B3GNT9 (UDP-GlcNAc:betaGal beta-1,3-N-acetylglucosaminyltransferase 9), Homo sapiens

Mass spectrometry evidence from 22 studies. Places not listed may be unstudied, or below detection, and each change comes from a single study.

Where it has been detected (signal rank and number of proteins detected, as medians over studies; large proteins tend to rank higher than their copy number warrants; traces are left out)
* articular chondrocytes — #3200 of 7200 (1 study)
* fibroblasts — #2600 of 4700 (3 studies, 1800 to 3700)
* pancreatic islets — #3700 of 6900 (1 study)
* liver spheroids — #3500 of 5900 (1 study)
* mesenchymal stem cells — #4000 of 6800 (1 study)
* valve interstitial cells — #4300 of 7600 (1 study)
* kidney tubular epithelial cells — #6100 of 9200 (1 study)

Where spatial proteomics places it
* golgi apparatus — SGBS adipocytes

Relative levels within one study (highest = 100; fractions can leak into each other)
* MDA-MB-157 cells 100, HCC38 cells 93, SUM149PT cells 49, MCF7 cells 46, down to T47D cells 8

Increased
* osteogenic induction for 14 days vs growth medium (day 0), mock control cells, in human ASC/TERT1 adipose-derived mesenchymal stem cells carrying an empty vector: 3.2-fold (n=3)
* replicative senescent vs proliferative, both ATP-supplemented, in NP-40-insoluble fraction of human IMR90 lung fibroblasts: 4.3-fold (n=4)
* replicative senescent vs proliferative, in total lysate of human IMR90 lung fibroblasts: 1.6-fold (n=4)
* DMAG-17 (3 days) vs untreated, in proliferative early-passage human IMR90 lung fibroblasts: 1.5-fold (n=3)
* FT671 vs DMSO, undifferentiated, in human SH-SY5Y neuroblastoma cells: quantified only in Undiff FT671 (n=3)

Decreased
* iPSC 201B7 vs parental dermal fibroblasts, in human induced pluripotent stem cells 201B7 vs human dermal fibroblasts HDF1388 in culture: 12-fold (n=3)
* large cell neuroendocrine carcinoma vs adenocarcinoma, in early-stage non-small cell lung cancer tumours: 1.4-fold (n=10)
* 12 h after enzymatic dissociation vs undissociated monolayer, in human induced pluripotent stem cell-derived retinal pigment epithelium monolayers: 2.6-fold (n=3)
* 48 h after enzymatic dissociation vs undissociated monolayer, in human induced pluripotent stem cell-derived retinal pigment epithelium monolayers: 1.8-fold (n=3)
* rosiglitazone vs DMSO (8 days), in in vitro differentiated human SGBS adipocytes: 1.8-fold (n=3)
* differentiation for 10 days vs undifferentiated, wild type, in human SH-SY5Y neuroblastoma cells: 1.6-fold (n=3)
* reconditioning with whole blood vs decellularized, in tissue-engineered human veins: 1.4-fold (n=15)

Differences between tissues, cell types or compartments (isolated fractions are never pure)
* extracellular vesicles vs input CSF, in Homo sapiens cerebrospinal fluid: 3.2-fold higher (n=2, technical repeats)
* nuclear vs cytoplasmic fraction, mock-infected, in Homo sapiens foreskin fibroblasts: 8.2-fold higher (n=3)
* islets vs exocrine tissue, non-pregnant, in Homo sapiens: quantified only in islet control (n=6)